== Candida albicans gid4 deletion versus wild-type cells without copper stress ==

Gid4 is one of the substrate receptors of the GID E3 ubiquitin ligase in Candida albicans. Whole-cell proteomes of a GID4 deletion strain and wild-type cells were compared before any copper was added.

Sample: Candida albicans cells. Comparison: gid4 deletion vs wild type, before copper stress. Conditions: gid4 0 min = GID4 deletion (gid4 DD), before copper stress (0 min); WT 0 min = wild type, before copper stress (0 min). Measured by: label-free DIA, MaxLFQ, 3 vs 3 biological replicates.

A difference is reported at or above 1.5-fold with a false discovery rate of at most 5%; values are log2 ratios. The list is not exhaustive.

Of 4524 proteins tested, 60 were higher and 23 lower in “gid4 0 min” than in “WT 0 min”.

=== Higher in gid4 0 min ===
symbol	description	log2 ratio	consistent replicates
CAALFM_C406690CA	Proteasome maturation factor UMP1	+3.0	3/3
ALS2	Agglutinin-like protein 2	+1.8	3/3
ASR1	Asr1p	+1.7	3/3
GCA2	Glucoamylase 1	+1.6	3/3
CAALFM_C101930WA	AMP-activated protein kinase glycogen-binding domain-containing protein	+1.6	3/3
ASR2	Asr2p	+1.4	3/3
FMP45	Fmp45p	+1.4	3/3
GRE2	Gre2p	+1.3	3/3
CAALFM_CR09140CA	Meiotic sister chromatid recombination protein 1	+1.2	3/3
CAALFM_C111200WA	Uncharacterized protein	+1.2	3/3
ASR3	Asr3p	+1.2	3/3
CAALFM_C402340WA	Uncharacterized protein	+1.2	3/3
CAALFM_C206630CA	Antitoxin	+1.1	3/3
IFE1	Dehydrogenase	+1.1	3/3
CAALFM_CR09460CA	Uncharacterized protein	+1.1	3/3
HSP70	Heat shock protein HSP70	+1.1	3/3
CAALFM_C207630CA	Ribosome maturation protein SDO1/SBDS N-terminal domain-containing protein	+1.0	3/3
HSP31	Hsp31p	+1.0	3/3
CAALFM_C206890CA	NADP-dependent oxidoreductase domain-containing protein	+1.0	3/3
CAALFM_C500100CA	Transmembrane protein	+1.0	3/3
CAALFM_CR06140WA	Uncharacterized protein	+1.0	3/3
HEM3	Porphobilinogen deaminase	+1.0	3/3
CAALFM_C303210WA	Uncharacterized protein	+1.0	3/3
SOU1	Sorbose reductase SOU1	+1.0	3/3
CAALFM_C101040WA	Peptide-methionine (R)-S-oxide reductase	+1.0	3/3
HSP21	Small heat shock protein 21	+1.0	3/3
IFD6	Ifd6p	+1.0	3/3
CAALFM_C501420WA	Uncharacterized protein	+0.9	3/3
CAALFM_C209590CA	Mitochondrial thiamine pyrophosphate carrier 1	+0.9	3/3
GPH1	Alpha-1,4 glucan phosphorylase	+0.9	3/3
PRC2	Carboxypeptidase	+0.9	3/3
CSH1	Csh1p	+0.9	3/3
CAALFM_C504470CA	RRM domain-containing protein	+0.9	3/3
CAALFM_C202520WA	Uncharacterized protein	+0.9	3/3
CIP1	Cip1p	+0.8	3/3
IFA21	Ifa21p	+0.8	3/3
CAALFM_CR00290WA	Uncharacterized protein	+0.8	3/3
CAALFM_C603880WA	2-deoxy-D-gluconate 3-dehydrogenase	+0.8	3/3
CAALFM_C109520CA	Uncharacterized protein	+0.8	3/3
CCP1	Cytochrome c peroxidase, mitochondrial	+0.8	3/3
CAALFM_C402620CA	Phosphotransferase	+0.8	3/3
ARO10	Phenylpyruvate decarboxylase	+0.8	3/3
GAD1	Glutamate decarboxylase	+0.7	3/3
MRF1	enoyl-[acyl-carrier-protein] reductase	+0.7	3/3
PSA2	mannose-1-phosphate guanylyltransferase	+0.7	3/3
LPG20	Aldo-keto reductase superfamily protein	+0.7	3/3
ARA1	D-arabinose 1-dehydrogenase (NAD(P)(+))	+0.7	3/3
CAALFM_C703030WA	Uncharacterized protein	+0.7	3/3
SYF2	Pre-mRNA-splicing factor SYF2	+0.7	3/3
AHP1	Thioredoxin peroxidase	+0.7	3/3
CAALFM_CR09190CA	Phytanoyl-CoA dioxygenase domain-containing protein 1	+0.7	3/3
CAALFM_C114060WA	17-beta-hydroxysteroid dehydrogenase-like protein	+0.7	3/3
GAL10	Bifunctional protein GAL10	+0.7	3/3
CAALFM_C102220CA	NAD(P)H-hydrate epimerase	+0.7	3/3
CAALFM_C209980WA	PI31 proteasome regulator C-terminal domain-containing protein	+0.7	3/3
CAALFM_C202410WA	Endoplasmic reticulum transmembrane protein	+0.6	3/3
CAALFM_C200770WA	AMMECR1 domain-containing protein	+0.6	3/3
ZTA1	Probable quinone oxidoreductase	+0.6	3/3
GDB1	Glycogen debranching enzyme	+0.6	3/3
CAALFM_C303410CA	Mannosyl-oligosaccharide glucosidase	+0.6	3/3

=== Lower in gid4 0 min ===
gene	protein	log2 ratio	consistent replicates
CHA1	L-serine ammonia-lyase	-2.5	3/3
CAALFM_C103870CA	Globin domain-containing protein	-1.6	3/3
NUP	Purine nucleoside permease	-1.6	3/3
HIS1	ATP phosphoribosyltransferase	-1.5	3/3
YHB1	Flavohemoprotein	-1.1	3/3
RAD54	DNA-dependent ATPase	-1.1	3/3
CAALFM_C109210CA	Basic amino acid transporter	-1.1	3/3
ATF1	Atf1p	-0.9	3/3
SEO1	Permease	-0.9	3/3
AAH1	Adenine deaminase	-0.9	3/3
SAM4	S-adenosylmethionine-homocysteine S-methyltransferase	-0.9	3/3
CAALFM_C207270WA	Flavin reductase like domain-containing protein	-0.8	3/3
ARO8	aromatic-amino-acid transaminase	-0.7	3/3
PYC2	Pyruvate carboxylase	-0.7	3/3
ECM331	Cell surface GPI-anchored protein ECM33	-0.7	3/3
LYS2	Alpha-aminoadipate reductase	-0.7	3/3
HOM3	Aspartokinase	-0.6	3/3
PDE2	Phosphodiesterase	-0.6	3/3
BUL4	Bul4p	-0.6	3/3
THI20	Trifunctional hydroxymethylpyrimidine kinase/phosphomethylpyrimidine kinase/thiaminase	-0.6	3/3
MET2	Homoserine O-acetyltransferase	-0.6	3/3
CYS3	cystathionine gamma-lyase	-0.6	3/3
EXG2	Glucan 1,3-beta-glucosidase 2	-0.6	3/3

The proteasome maturation factor Ump1 shows the largest increase, together with chaperones (Hsp70, Hsp21, Hsp31) and stress-associated proteins such as Gre2 and Asr1, Asr2 and Asr3. The serine dehydratase Cha1, His1 and the flavohemoprotein Yhb1 are lower. These differences come from a single deletion strain compared with its parent.